Xenopus laevis rfc3.L – AAA+ ATPase domain-containing protein

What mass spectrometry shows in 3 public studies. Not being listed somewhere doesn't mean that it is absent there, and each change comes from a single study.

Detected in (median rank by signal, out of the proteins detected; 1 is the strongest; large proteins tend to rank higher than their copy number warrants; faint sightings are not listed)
- oocytes [rank 1500 of 5100 (1 study)]

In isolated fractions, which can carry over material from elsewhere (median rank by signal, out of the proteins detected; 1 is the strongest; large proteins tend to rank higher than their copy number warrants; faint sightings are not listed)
- egg extract, chromatin [rank 97 of 460 (1 study)]

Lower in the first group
- Xenopus laevis A6-MCI kidney epithelial cells (inducible Multicilin) | dexamethasone (72 h) vs not induced | 1.6-fold (n=3)